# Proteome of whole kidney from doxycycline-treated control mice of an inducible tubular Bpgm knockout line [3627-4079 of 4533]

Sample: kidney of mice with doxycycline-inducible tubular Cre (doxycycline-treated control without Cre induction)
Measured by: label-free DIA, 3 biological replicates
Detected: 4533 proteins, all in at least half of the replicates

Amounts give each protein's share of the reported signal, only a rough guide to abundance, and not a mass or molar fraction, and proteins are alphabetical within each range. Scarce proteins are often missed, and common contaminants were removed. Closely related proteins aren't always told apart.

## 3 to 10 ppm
Aasdhppt (L-aminoadipate-semialdehyde dehydrogenase-phosphopantetheinyl transferase) [Q9CQF6]; Abcc1 (Multidrug resistance-associated protein 1) [O35379]; Abcd4 (Lysosomal cobalamin transporter ABCD4) [O89016]; Abhd6 (Monoacylglycerol lipase ABHD6) [Q8R2Y0]; Acacb (Acetyl-CoA carboxylase 2) [E9Q4Z2]; Adam17 (Disintegrin and metalloproteinase domain-containing protein 17) [Q9Z0F8]; Adcy6 (Adenylate cyclase type 6) [Q01341]; Adgrf5 (Adhesion G protein-coupled receptor F5) [G5E8Q8]; Adi1 (Acireductone dioxygenase) [Q99JT9]; Adtrp (Androgen-dependent TFPI-regulating protein) [Q8C138]; Agap1 (Arf-GAP with GTPase, ANK repeat and PH domain-containing protein 1) [Q8BXK8]; Agpat5 (1-acyl-sn-glycerol-3-phosphate acyltransferase epsilon) [Q9D1E8]; Akap10 (A-kinase anchor protein 10, mitochondrial) [O88845]; Akt1 (RAC-alpha serine/threonine-protein kinase) [P31750].
Akt2 (RAC-beta serine/threonine-protein kinase) [Q60823]; Aldh18a1 (Delta-1-pyrroline-5-carboxylate synthase) [Q9Z110]; Als2 (Alsin) [Q920R0]; Anapc1 (Anaphase-promoting complex subunit 1) [P53995]; Anapc7 (Anaphase-promoting complex subunit 7) [Q9WVM3]; Ankib1 (Ankyrin repeat and IBR domain-containing protein 1) [Q6ZPS6]; Ankrd13a (Ankyrin repeat domain-containing protein 13A) [Q80UP5]; Antkmt (Adenine nucleotide translocase lysine N-methyltransferase) [Q501J2]; Aoah (Acyloxyacyl hydrolase) [O35298]; Aqp4 (Aquaporin-4) [P55088]; Arap1 (Arf-GAP with Rho-GAP domain, ANK repeat and PH domain-containing protein 1) [Q4LDD4]; Arf3/Arf1 (ADP-ribosylation factor 3) [P61205]; Arfgap3 (ADP-ribosylation factor GTPase-activating protein 3) [Q9D8S3]; Arhgap10 (Rho GTPase-activating protein 10) [Q6Y5D8].
Arhgap27 (Rho GTPase-activating protein 27) [A2AB59]; Arhgap32 (Rho GTPase-activating protein 32) [Q811P8]; Arhgap5 (Rho GTPase-activating protein 5) [P97393]; Arhgef18 (Rho guanine nucleotide exchange factor 18) [Q6P9R4]; Arhgef2 (Rho guanine nucleotide exchange factor 2) [Q60875]; Arhgef5 (Rho guanine nucleotide exchange factor 5) [E9Q7D5]; Armc8 (Armadillo repeat-containing protein 8) [Q9DBR3]; Asah2 (Neutral ceramidase) [Q9JHE3]; Asns (Asparagine synthetase [glutamine-hydrolyzing]) [Q61024]; Atg5 (Autophagy protein 5) [Q99J83]; Atp11c (Phospholipid-transporting ATPase 11C) [Q9QZW0]; Atp9a (Probable phospholipid-transporting ATPase IIA) [O70228]; Atxn2l (Ataxin-2-like protein) [Q7TQH0]; Babam1 (BRISC and BRCA1-A complex member 1) [Q3UI43].
Bag1 (BAG family molecular chaperone regulator 1) [Q60739]; Bag2 (BAG family molecular chaperone regulator 2) [Q91YN9]; Baiap2l2 (BAR/IMD domain-containing adapter protein 2-like 2) [Q80Y61]; Bccip (BRCA2 and CDKN1A-interacting protein) [Q9CWI3]; Bco2 (Carotenoid-cleaving dioxygenase, mitochondrial) [Q99NF1]; Bid (BH3-interacting domain death agonist) [P70444]; Bin1 (Myc box-dependent-interacting protein 1) [O08539]; Bmp6 (Bone morphogenetic protein 6) [P20722]; Bri3bp (BRI3-binding protein) [Q8BXV2]; Brk1 (Protein BRICK1) [Q91VR8]; Bspry (B box and SPRY domain-containing protein) [Q80YW5]; Bst2 (Bone marrow stromal antigen 2) [Q8R2Q8]; Bud31 (Protein BUD31 homolog) [Q6PGH1]; C1d (Nuclear nucleic acid-binding protein C1D) [O35473].
C5 (Complement C5) [P06684]; C8b (Complement component C8 beta chain) [Q8BH35]; Ca5a (Carbonic anhydrase 5A, mitochondrial) [P23589]; Camk1 (Calcium/calmodulin-dependent protein kinase type 1) [Q91YS8]; Camlg (Guided entry of tail-anchored proteins factor CAMLG) [P49070]; Camsap2 (Calmodulin-regulated spectrin-associated protein 2) [Q8C1B1]; Camsap3 (Calmodulin-regulated spectrin-associated protein 3) [Q80VC9]; Capn7 (Calpain-7) [Q9R1S8]; Cast (Calpastatin) [P51125]; Cav2 (Caveolin-2) [Q9WVC3]; Cc2d1b (Coiled-coil and C2 domain-containing protein 1B) [Q8BRN9]; Cd74 (H-2 class II histocompatibility antigen gamma chain) [P04441]; Cd93 (Complement component C1q receptor) [O89103]; Cdc23 (Cell division cycle protein 23 homolog) [Q8BGZ4].
Cdc73 (Parafibromin) [Q8JZM7]; Cdk6 (Cyclin-dependent kinase 6) [Q64261]; Cdk7 (Cyclin-dependent kinase 7) [Q03147]; Cers6 (Ceramide synthase 6) [Q8C172]; Cfd (Complement factor D) [P03953]; Cfp (Properdin) [P11680]; Champ1 (Chromosome alignment-maintaining phosphoprotein 1) [Q8K327]; Chchd7 (Coiled-coil-helix-coiled-coil-helix domain-containing protein 7) [Q8K2Q5]; Chil3 (Chitinase-like protein 3) [O35744]; Ciao2a (Cytosolic iron-sulfur assembly component 2A) [Q9DCL2]; Ciao2b (Cytosolic iron-sulfur assembly component 2B) [Q9D187]; Cideb (Lipid transferase CIDEB) [O70303]; Clasp2 (CLIP-associating protein 2) [Q8BRT1]; Clcn7 (H(+)/Cl(-) exchange transporter 7) [O70496].
Cldn10 (Claudin-10) [Q9Z0S6]; Cmc1 (COX assembly mitochondrial protein homolog) [Q9CPZ8]; Cnnm2 (Metal transporter CNNM2) [Q3TWN3]; Coa7 (Cytochrome c oxidase assembly factor 7) [Q921H9]; Cog5 (Conserved oligomeric Golgi complex subunit 5) [Q8C0L8]; Commd1 (COMM domain-containing protein 1) [Q8K4M5]; Commd3 (COMM domain-containing protein 3) [Q63829]; Commd7 (COMM domain-containing protein 7) [Q8BG94]; Cox16 (Cytochrome c oxidase assembly protein COX16 homolog, mitochondrial) [Q9CR63]; Cpd (Carboxypeptidase D) [O89001]; Cpeb4 (Cytoplasmic polyadenylation element-binding protein 4) [Q7TN98]; Cpn1 (Carboxypeptidase N catalytic chain) [Q9JJN5]; Cpsf7 (Cleavage and polyadenylation specificity factor subunit 7) [Q8BTV2]; Creld1 (Protein disulfide isomerase Creld1) [Q91XD7].
Creld2 (Protein disulfide isomerase Creld2) [Q9CYA0]; Crip1 (Cysteine-rich protein 1) [P63254]; Crls1 (Cardiolipin synthase (CMP-forming)) [Q80ZM8]; Csnk1d (Casein kinase I isoform delta) [Q9DC28]; Cstf3 (Cleavage stimulation factor subunit 3) [Q99LI7]; Cwc22 (Pre-mRNA-splicing factor CWC22 homolog) [Q8C5N3]; Cwf19l1 (CWF19-like protein 1) [Q8CI33]; Dbr1 (Lariat debranching enzyme) [Q923B1]; Dcaf7 (DDB1- and CUL4-associated factor 7) [P61963]; Dctn5 (Dynactin subunit 5) [Q9QZB9]; Dennd3 (DENN domain-containing protein 3) [A2RT67]; Dennd4c (DENN domain-containing protein 4C) [A6H8H2]; Dhrs13 (Dehydrogenase/reductase SDR family member 13) [Q5SS80]; Dhrs7 (Dehydrogenase/reductase SDR family member 7) [Q9CXR1].
Dhrsx (Polyprenol dehydrogenase) [Q8VBZ0]; Dhx29 (ATP-dependent RNA helicase DHX29) [Q6PGC1]; Dhx36 (ATP-dependent DNA/RNA helicase DHX36) [Q8VHK9]; Diaph2 (Protein diaphanous homolog 2) [O70566]; Dip2a (Disco-interacting protein 2 homolog A) [Q8BWT5]; Dmac2l (ATP synthase subunit s, mitochondrial) [Q9CRA7]; Dnaja4 (DnaJ homolog subfamily A member 4) [Q9JMC3]; Dnajb6 (DnaJ homolog subfamily B member 6) [O54946]; Dnajc2 (DnaJ homolog subfamily C member 2) [P54103]; Dnajc6 (Auxilin) [Q80TZ3]; Dnajc7 (DnaJ homolog subfamily C member 7) [Q9QYI3]; Dnlz (DNL-type zinc finger protein) [Q9D113]; Dsp (Desmoplakin) [E9Q557]; Dtd2 (D-aminoacyl-tRNA deacylase 2) [Q8BHA3].
Dym (Dymeclin) [Q8CHY3]; Dync2h1 (Cytoplasmic dynein 2 heavy chain 1) [Q45VK7]; Ecm1 (Extracellular matrix protein 1) [Q61508]; Eif1ax (Eukaryotic translation initiation factor 1A, X-chromosomal) [Q8BMJ3]; Emc8 (ER membrane protein complex subunit 8) [O70378]; Eml1 (Echinoderm microtubule-associated protein-like 1) [Q05BC3]; Eml4 (Echinoderm microtubule-associated protein-like 4) [Q3UMY5]; Eogt (EGF domain-specific O-linked N-acetylglucosamine transferase) [Q8BYW9]; Epdr1 (Mammalian ependymin-related protein 1) [Q99M71]; Eppk1/Plec (Epiplakin) [Q8R0W0]; Erlec1 (Endoplasmic reticulum lectin 1) [Q8VEH8]; Exog (Nuclease EXOG, mitochondrial) [Q8C163]; Exosc2 (Exosome complex component RRP4) [Q8VBV3]; Fabp1 (Fatty acid-binding protein, liver) [P12710].
Fam76a (Protein FAM76A) [Q922G2]; Fam91a1 (Protein FAM91A1) [Q3UVG3]; Fhl3 (Four and a half LIM domains protein 3) [Q9R059]; Fhod1 (FH1/FH2 domain-containing protein 1) [Q6P9Q4]; Fmc1 (Protein FMC1 homolog) [Q9CR13]; Fmnl1 (Formin-like protein 1) [Q9JL26]; Fnbp1 (Formin-binding protein 1) [Q80TY0]; Fv4 (Retrovirus-related Env polyprotein from Fv-4 locus) [P11370]; Fxr2 (RNA-binding protein FXR2) [Q9WVR4]; Gabarapl2 (Gamma-aminobutyric acid receptor-associated protein-like 2) [P60521]; Gabpa (GA-binding protein alpha chain) [Q00422]; Gale (UDP-glucose 4-epimerase) [Q8R059]; Gbp3 (Guanylate-binding protein 3) [Q61107]; Gdpgp1 (GDP-D-glucose phosphorylase 1) [Q3TLS3].
Ggact (Gamma-glutamylaminecyclotransferase) [Q923B0]; Git2 (ARF GTPase-activating protein GIT2) [Q9JLQ2]; Golga2 (Golgin subfamily A member 2) [Q921M4]; Gpat3 (Glycerol-3-phosphate acyltransferase 3) [Q8C0N2]; Gpx8 (Probable glutathione peroxidase 8) [Q9D7B7]; Gtf2f1 (General transcription factor IIF subunit 1) [Q3THK3]; Gtf3c5 (General transcription factor 3C polypeptide 5) [Q8R2T8]; Gtpbp4 (GTP-binding protein 4) [Q99ME9]; H2-Ab1 (H-2 class II histocompatibility antigen, A beta chain) [P14483]; Hbs1l (HBS1-like protein) [Q69ZS7]; Hddc2 (5'-deoxynucleotidase HDDC2) [Q3SXD3]; Hdgfl2 (Hepatoma-derived growth factor-related protein 2) [Q3UMU9]; Hectd1 (E3 ubiquitin-protein ligase HECTD1) [Q69ZR2]; Hexim1 (Protein HEXIM1) [Q8R409].
Hook1 (Protein Hook homolog 1) [Q8BIL5]; Hpn (Serine protease hepsin) [O35453]; Hs1bp3 (HCLS1-binding protein 3) [Q3TC93]; Hspa13 (Heat shock 70 kDa protein 13) [Q8BM72]; Hspa14 (Heat shock 70 kDa protein 14) [Q99M31]; Htra1 (Serine protease HTRA1) [Q9R118]; Idnk (Probable gluconokinase) [Q8R0J8]; Ifit3 (Interferon-induced protein with tetratricopeptide repeats 3) [Q64345]; Inpp5j (Phosphatidylinositol 4,5-bisphosphate 5-phosphatase A) [P59644]; Insr (Insulin receptor) [P15208]; Ipo4 (Importin-4) [Q8VI75]; Irf3 (Interferon regulatory factor 3) [P70671]; Itsn2 (Intersectin-2) [Q9Z0R6]; Jagn1 (Protein jagunal homolog 1) [Q5XKN4].
Kank3 (KN motif and ankyrin repeat domain-containing protein 3) [Q9Z1P7]; Kif12 (Kinesin-like protein KIF12) [Q9D2Z8]; Kif2a (Kinesin-like protein KIF2A) [P28740]; Klkb1 (Plasma kallikrein) [P26262]; L1cam (Neural cell adhesion molecule L1) [P11627]; Lama2 (Laminin subunit alpha-2) [Q60675]; Lemd2 (LEM domain-containing protein 2) [Q6DVA0]; Lias (Lipoyl synthase, mitochondrial) [Q99M04]; Lipe (Hormone-sensitive lipase) [P54310]; Lrrc8a (Volume-regulated anion channel subunit LRRC8A) [Q80WG5]; Lrrc8d (Volume-regulated anion channel subunit LRRC8D) [Q8BGR2]; Lsm14a (Protein LSM14 homolog A) [Q8K2F8]; Lsr (Lipolysis-stimulated lipoprotein receptor) [Q99KG5]; Lss (Lanosterol synthase) [Q8BLN5].
Map3k5 (Mitogen-activated protein kinase kinase kinase 5) [O35099]; Mbd2 (Methyl-CpG-binding domain protein 2) [Q9Z2E1]; Mbl1 (Mannose-binding protein A) [P39039]; Mbnl1 (Muscleblind-like protein 1) [Q9JKP5]; Mcm5 (DNA replication licensing factor MCM5) [P49718]; Met (Hepatocyte growth factor receptor) [P16056]; Mettl13 (eEF1A lysine and N-terminal methyltransferase) [Q91YR5]; Mettl16 (RNA N(6)-adenosine-methyltransferase METTL16) [Q9CQG2]; Mff (Mitochondrial fission factor) [Q6PCP5]; Micu1 (Calcium uptake protein 1, mitochondrial) [Q8VCX5]; Micu3 (Calcium uptake protein 3, mitochondrial) [Q9CTY5]; Mief1 (Mitochondrial dynamics protein MID51) [Q8BGV8]; Mlst8 (Target of rapamycin complex subunit LST8) [Q9DCJ1]; Mmrn2 (Multimerin-2) [A6H6E2].
Mndal (Myeloid cell nuclear differentiation antigen-like protein) [D0QMC3]; Mob4 (MOB-like protein phocein) [Q6PEB6]; Mogat1 (2-acylglycerol O-acyltransferase 1) [Q91ZV4]; Mospd2 (Motile sperm domain-containing protein 2) [Q9CWP6]; Mpp7 (MAGUK p55 subfamily member 7) [Q8BVD5]; Mrc2 (C-type mannose receptor 2) [Q64449]; Mrpl33 (Large ribosomal subunit protein bL33m) [Q9CQP0]; Mrps18c (Small ribosomal subunit protein bS18m) [Q8R2L5]; Mtif3 (Translation initiation factor IF-3, mitochondrial) [Q9CZD5]; Mtmr9 (Myotubularin-related protein 9) [Q9Z2D0]; Myo7a (Unconventional myosin-VIIa) [P97479]; Myorg (Myogenesis-regulating glycosidase) [Q69ZQ1]; Naa10 (N-alpha-acetyltransferase 10) [Q9QY36]; Nasp (Nuclear autoantigenic sperm protein) [Q99MD9].
Nbeal2 (Neurobeachin-like protein 2) [Q6ZQA0]; Nck1 (SH2/SH3 adapter protein Nck1) [Q99M51]; Ncoa7 (Nuclear receptor coactivator 7) [Q6DFV7]; Ndufv3 (NADH dehydrogenase [ubiquinone] flavoprotein 3, mitochondrial) [Q8BK30]; Nebl (LIM zinc-binding domain-containing Nebulette) [Q9DC07]; Nedd4l (E3 ubiquitin-protein ligase NEDD4-like) [Q8CFI0]; Nf2 (Merlin) [P46662]; Nfyc (Nuclear transcription factor Y subunit gamma) [P70353]; Nisch (Nischarin) [Q80TM9]; Nolc1 (Nucleolar and coiled-body phosphoprotein 1) [E9Q5C9]; Nop16 (Nucleolar protein 16) [Q9CPT5]; Nox4 (NADPH oxidase 4) [Q9JHI8]; Npr1 (Atrial natriuretic peptide receptor 1) [P18293]; Nudt9 (ADP-ribose pyrophosphatase, mitochondrial) [Q8BVU5].
Nup54 (Nuclear pore complex protein Nup54) [Q8BTS4]; Nup88 (Nuclear pore complex protein Nup88) [Q8CEC0]; Ogfr (Opioid growth factor receptor) [Q99PG2]; Osbpl11 (Oxysterol-binding protein-related protein 11) [Q8CI95]; Otud4 (OTU domain-containing protein 4) [B2RRE7]; P01786 (Ig heavy chain V region MOPC 47A); P3h2 (Prolyl 3-hydroxylase 2) [Q8CG71]; Pacs1 (Phosphofurin acidic cluster sorting protein 1) [Q8K212]; Paip1 (Polyadenylate-binding protein-interacting protein 1) [Q8VE62]; Pald1 (Paladin) [P70261]; Pank1 (Pantothenate kinase 1) [Q8K4K6]; Papln (Papilin) [Q9EPX2]; Parn (Poly(A)-specific ribonuclease PARN) [Q8VDG3]; Pcid2 (PCI domain-containing protein 2) [Q8BFV2].
Pcm1 (Pericentriolar material 1 protein) [Q9R0L6]; Pcmtd2 (Protein-L-isoaspartate O-methyltransferase domain-containing protein 2) [Q8BHD8]; Pdcd5 (Programmed cell death protein 5) [P56812]; Pde4c (3',5'-cyclic-AMP phosphodiesterase 4C) [Q3UEI1]; Pdp1 ([Pyruvate dehydrogenase [acetyl-transferring]]-phosphatase 1, mitochondrial) [Q3UV70]; Pea15 (Astrocytic phosphoprotein PEA-15) [Q62048]; Pef1 (Peflin) [Q8BFY6]; Pelo (Protein pelota homolog) [Q80X73]; Pes1 (Pescadillo homolog) [Q9EQ61]; Pex12 (Peroxisome assembly protein 12) [Q8VC48]; Pex3 (Peroxisomal biogenesis factor 3) [Q9QXY9]; Pgghg (Protein-glucosylgalactosylhydroxylysine glucosidase) [Q8BP56]; Phkb (Phosphorylase b kinase regulatory subunit beta) [Q7TSH2]; Phykpl (5-phosphohydroxy-L-lysine phospho-lyase) [Q8R1K4].
Pi4kb (Phosphatidylinositol 4-kinase beta) [Q8BKC8]; Pigo (GPI ethanolamine phosphate transferase 3, catalytic subunit) [Q9JJI6]; Pik3c3 (Phosphatidylinositol 3-kinase catalytic subunit type 3) [Q6PF93]; Pik3ca (Phosphatidylinositol 4,5-bisphosphate 3-kinase catalytic subunit alpha isoform) [P42337]; Pip4k2a/Pip4k2b (Phosphatidylinositol 5-phosphate 4-kinase type-2 alpha) [O70172]; Pkn2 (Serine/threonine-protein kinase N2) [Q8BWW9]; Plbd1 (Phospholipase B-like 1) [Q8VCI0]; Plcl1 (Inactive phospholipase C-like protein 1) [Q3USB7]; Plekha1 (Pleckstrin homology domain-containing family A member 1) [Q8BUL6]; Plekhg3 (Pleckstrin homology domain-containing family G member 3) [Q4VAC9]; Polr2e (DNA-directed RNA polymerases I, II, and III subunit RPABC1) [Q80UW8]; Polr2g (DNA-directed RNA polymerase II subunit RPB7) [P62488]; Polr2h (DNA-directed RNA polymerases I, II, and III subunit RPABC3) [Q923G2]; Postn (Periostin) [Q62009].
Ppil1 (Peptidyl-prolyl cis-trans isomerase-like 1) [Q9D0W5]; Ppp1r12b (Protein phosphatase 1 regulatory subunit 12B) [Q8BG95]; Ppp1r8 (Nuclear inhibitor of protein phosphatase 1) [Q8R3G1]; Ppp4r1 (Serine/threonine-protein phosphatase 4 regulatory subunit 1) [Q8K2V1]; Ppp6r1 (Serine/threonine-protein phosphatase 6 regulatory subunit 1) [Q7TSI3]; Ppwd1 (Peptidylprolyl isomerase domain and WD repeat-containing protein 1) [Q8CEC6]; Prkca (Protein kinase C alpha type) [P20444]; Prkd2/Prkd3 (Serine/threonine-protein kinase D2) [Q8BZ03]; Prkra (Interferon-inducible double-stranded RNA-dependent protein kinase activator A) [Q9WTX2]; Prmt3 (Protein arginine N-methyltransferase 3) [Q922H1]; Prpf4 (U4/U6 small nuclear ribonucleoprotein Prp4) [Q9DAW6]; Prpf40a (Pre-mRNA-processing factor 40 homolog A) [Q9R1C7]; Psap (Prosaposin) [Q61207]; Psmg2 (Proteasome assembly chaperone 2) [Q9EST4].
Ptcd1 (Pentatricopeptide repeat-containing protein 1, mitochondrial) [Q8C2E4]; Ptcd2 (Pentatricopeptide repeat-containing protein 2, mitochondrial) [Q8R3K3]; Ptgis (Prostacyclin synthase) [O35074]; Ptk2b (Protein-tyrosine kinase 2-beta) [Q9QVP9]; Ptp4a2/Ptp4a1 (Protein tyrosine phosphatase type IVA 2) [O70274]; Ptpn9 (Tyrosine-protein phosphatase non-receptor type 9) [O35239]; Ptprg (Receptor-type tyrosine-protein phosphatase gamma) [Q05909]; Pvalb (Parvalbumin alpha) [P32848]; Pxdn (Peroxidasin homolog) [Q3UQ28]; Pxk (PX domain-containing protein kinase-like protein) [Q8BX57]; Pycard (Apoptosis-associated speck-like protein containing a CARD) [Q9EPB4]; Qki (KH domain-containing RNA-binding protein QKI) [Q9QYS9]; Rab13 (Ras-related protein Rab-13) [Q9DD03]; Rab32 (Ras-related protein Rab-32) [Q9CZE3].
Ralbp1 (RalA-binding protein 1) [Q62172]; Rap1gap2 (Rap1 GTPase-activating protein 2) [Q5SVL6]; Rasa2 (Ras GTPase-activating protein 2) [P58069]; Raver1 (Ribonucleoprotein PTB-binding 1) [Q9CW46]; Rbm12 (RNA-binding protein 12) [Q8R4X3]; Rbm15 (RNA-binding protein 15) [Q0VBL3]; Reep3 (Receptor expression-enhancing protein 3) [Q99KK1]; Reg1 (Lithostathine-1) [P43137]; Retreg2 (Reticulophagy regulator 2) [Q6NS82]; Rgl3 (Ral guanine nucleotide dissociation stimulator-like 3) [Q3UYI5]; Rgs10 (Regulator of G-protein signaling 10) [Q9CQE5]; Rhbdf1 (Inactive rhomboid protein 1) [Q6PIX5]; Rnf114 (E3 ubiquitin-protein ligase RNF114) [Q9ET26]; Rnf181 (E3 ubiquitin-protein ligase RNF181) [Q9CY62].
Rock1 (Rho-associated protein kinase 1) [P70335]; Rpa1 (Replication protein A 70 kDa DNA-binding subunit) [Q8VEE4]; Rpa2 (Replication protein A 32 kDa subunit) [Q62193]; Rpusd4 (Pseudouridylate synthase RPUSD4, mitochondrial) [Q9CWX4]; Rrp1 (Ribosomal RNA processing protein 1 homolog A) [P56183]; Rtn1 (Reticulon-1) [Q8K0T0]; S100a4 (Protein S100-A4) [P07091]; Saraf (Store-operated calcium entry-associated regulatory factor) [Q8R3Q0]; Scarb2 (Lysosome membrane protein 2) [O35114]; Scd1 (Acyl-CoA desaturase 1) [P13516]; Scel (Sciellin) [Q9EQG3]; Sdf2l1 (Stromal cell-derived factor 2-like protein 1) [Q9ESP1]; Selenbp2 (Selenium-binding protein 2) [Q63836]; Serpina3m (Serine protease inhibitor A3M) [Q03734].
Serpina6 (Corticosteroid-binding globulin) [Q06770]; Sf3b5 (Splicing factor 3B subunit 5) [Q923D4]; Sfn (14-3-3 protein sigma) [O70456]; Sft2d2 (Vesicle transport protein SFT2B) [Q8VD57]; Sgpp1 (Sphingosine-1-phosphate phosphatase 1) [Q9JI99]; Sh3glb1 (Endophilin-B1) [Q9JK48]; Shank3 (SH3 and multiple ankyrin repeat domains protein 3) [Q4ACU6]; Sirt4 (NAD-dependent protein lipoamidase sirtuin-4, mitochondrial) [Q8R216]; Skt (Sickle tail protein) [A2AQ25]; Slc10a2 (Ileal sodium/bile acid cotransporter) [P70172]; Slc15a2 (Solute carrier family 15 member 2) [Q9ES07]; Slc16a10 (Monocarboxylate transporter 10) [Q3U9N9]; Slc29a3 (Equilibrative nucleoside transporter 3) [Q99P65]; Slc30a5 (Proton-coupled zinc antiporter SLC30A5) [Q8R4H9].
Slc31a1 (High affinity copper uptake protein 1) [Q8K211]; Slc35d1 (Nucleotide sugar transporter SLC35D1) [A2AKQ0]; Smarca2 (SWI/SNF-related matrix-associated actin-dependent regulator of chromatin subfamily A member 2) [Q6DIC0]; Smarcc1 (SWI/SNF complex subunit SMARCC1) [P97496]; Smarcd2 (SWI/SNF-related matrix-associated actin-dependent regulator of chromatin subfamily D member 2) [Q99JR8]; Smarce1 (SWI/SNF-related matrix-associated actin-dependent regulator of chromatin subfamily E member 1) [O54941]; Smdt1 (Essential MCU regulator, mitochondrial) [Q9DB10]; Smpd1 (Sphingomyelin phosphodiesterase) [Q04519]; Smpd4 (Sphingomyelin phosphodiesterase 4) [Q6ZPR5]; Sntb1 (Beta-1-syntrophin) [Q99L88]; Snx29 (Sorting nexin-29) [Q9D3S3]; Sort1 (Sortilin) [Q6PHU5]; Sppl2a (Signal peptide peptidase-like 2A) [Q9JJF9]; Sqstm1 (Sequestosome-1) [Q64337].
Srrm1 (Serine/arginine repetitive matrix protein 1) [Q52KI8]; Srrm2 (Serine/arginine repetitive matrix protein 2) [Q8BTI8]; Srsf9 (Serine/arginine-rich splicing factor 9) [Q9D0B0]; St14 (Suppressor of tumorigenicity 14 protein homolog) [P56677]; Stat5b (Signal transducer and activator of transcription 5B) [P42232]; Stau1 (Double-stranded RNA-binding protein Staufen homolog 1) [Q9Z108]; Stk3 (Serine/threonine-protein kinase 3) [Q9JI10]; Stk38 (Serine/threonine-protein kinase 38) [Q91VJ4]; Strn (Striatin) [O55106]; Stx16 (Syntaxin-16) [Q8BVI5]; Stx2 (Syntaxin-2) [Q00262]; Stxbp1 (Syntaxin-binding protein 1) [O08599]; Sumo1 (Small ubiquitin-related modifier 1) [P63166]; Sun1 (SUN domain-containing protein 1) [Q9D666].
Svil (Supervillin) [Q8K4L3]; Swap70 (Switch-associated protein 70) [Q6A028]; Synj1 (Synaptojanin-1) [Q8CHC4]; Tanc1 (Protein TANC1) [Q0VGY8]; Taok3 (Serine/threonine-protein kinase TAO3) [Q8BYC6]; Tbc1d10b (TBC1 domain family member 10B) [Q8BHL3]; Tbc1d15 (TBC1 domain family member 15) [Q9CXF4]; Tbcc (Tubulin-specific chaperone C) [Q8VCN9]; Tbl2 (Transducin beta-like protein 2) [Q9R099]; Tex2 (Testis-expressed protein 2) [Q6ZPJ0]; Tgfbrap1 (Transforming growth factor-beta receptor-associated protein 1) [Q3UR70]; Thnsl1 (Threonine synthase-like 1) [Q8BH55]; Thoc2 (THO complex subunit 2) [B1AZI6]; Thoc5 (THO complex subunit 5 homolog) [Q8BKT7].
Thoc7 (THO complex subunit 7 homolog) [Q7TMY4]; Thtpa (Thiamine-triphosphatase) [Q8JZL3]; Thumpd3 (tRNA (guanine(6)-N(2))-methyltransferase THUMP3) [P97770]; Thyn1 (Thymocyte nuclear protein 1) [Q91YJ3]; Timm17a (Mitochondrial import inner membrane translocase subunit Tim17-A) [Q9Z0V8]; Tmem167a (Protein kish-A) [Q9CR64]; Tmem168 (Transmembrane protein 168) [Q91VX9]; Tmem176a (Transmembrane protein 176A) [Q9DCS1]; Tmem245 (Transmembrane protein 245) [B1AZA5]; Tmem41b (Transmembrane protein 41B) [Q8K1A5]; Tmem72 (Transmembrane protein 72) [Q8C3K5]; Tprg1l (Tumor protein p63-regulated gene 1-like protein) [Q9DBS2]; Tprn (Taperin) [A2AI08]; Tradd (Tumor necrosis factor receptor type 1-associated DEATH domain protein) [Q3U0V2].
Trappc11 (Trafficking protein particle complex subunit 11) [B2RXC1]; Trim2 (Tripartite motif-containing protein 2) [Q9ESN6]; Trim47 (E3 ubiquitin-protein ligase TRIM47) [Q8C0E3]; Trir (Telomerase RNA component interacting RNase) [Q9D735]; Ttc19 (Tetratricopeptide repeat protein 19, mitochondrial) [Q8CC21]; Ttc7a (Tetratricopeptide repeat protein 7A) [Q8BGB2]; Tulp3 (Tubby-related protein 3) [O88413]; Txlna (Alpha-taxilin) [Q6PAM1]; Txndc15 (Thioredoxin domain-containing protein 15) [Q6P6J9]; Tyw1 (S-adenosyl-L-methionine-dependent tRNA 4-demethylwyosine synthase TYW1) [Q8BJM7]; Uaca (Uveal autoantigen with coiled-coil domains and ankyrin repeats) [Q8CGB3]; Ube3b (Ubiquitin-protein ligase E3B) [Q9ES34]; Ube3c (Ubiquitin-protein ligase E3C) [Q80U95]; Ubqln1 (Ubiquilin-1) [Q8R317].
Ubr1 (E3 ubiquitin-protein ligase UBR1) [O70481]; Ubxn6 (UBX domain-containing protein 6) [Q99PL6]; Uchl1 (Ubiquitin carboxyl-terminal hydrolase isozyme L1) [Q9R0P9]; Upf2 (Regulator of nonsense transcripts 2) [A2AT37]; Use1 (Vesicle transport protein USE1) [Q9CQ56]; Usp8 (Ubiquitin carboxyl-terminal hydrolase 8) [Q80U87]; Vav2 (Guanine nucleotide exchange factor VAV2) [Q60992]; Vps33b (Vacuolar protein sorting-associated protein 33B) [P59016]; Vps50 (Syndetin) [Q8CI71]; Vps52 (Vacuolar protein sorting-associated protein 52 homolog) [Q8C754]; Vps8 (Vacuolar protein sorting-associated protein 8 homolog) [Q0P5W1]; Vwa1 (von Willebrand factor A domain-containing protein 1) [Q8R2Z5]; Wbp11 (WW domain-binding protein 11) [Q923D5]; Wdr18 (WD repeat-containing protein 18) [Q4VBE8].
Wdr20 (WD repeat-containing protein 20) [Q9D5R2]; Wdr43 (WD repeat-containing protein 43) [Q6ZQL4]; Wdr45b (WD repeat domain phosphoinositide-interacting protein 3) [Q9CR39]; Wdr81 (WD repeat-containing protein 81) [Q5ND34]; Wfs1 (Wolframin) [P56695]; Xirp2/Lima1 (Xin actin-binding repeat-containing protein 2) [Q4U4S6]; Xpo5 (Exportin-5) [Q924C1]; Xpot (Exportin-T) [Q9CRT8]; Yipf6 (Protein YIPF6) [Q8BR70]; Zbtb20 (Zinc finger and BTB domain-containing protein 20) [Q8K0L9]; Zc3h15 (Zinc finger CCCH domain-containing protein 15) [Q3TIV5]; Zc3h18 (Zinc finger CCCH domain-containing protein 18) [Q0P678]; Zfand1 (AN1-type zinc finger protein 1) [Q8BFR6]; Zfpl1 (Zinc finger protein-like 1) [Q9DB43].
Zfyve21 (Zinc finger FYVE domain-containing protein 21) [Q8VCM3]; Znf354c (Zinc finger protein 354C) [Q571J5]; Znf512 (Zinc finger protein 512) [Q69Z99]; Znfx1 (NFX1-type zinc finger-containing protein 1) [Q8R151]; Zyx (Zyxin) [Q62523].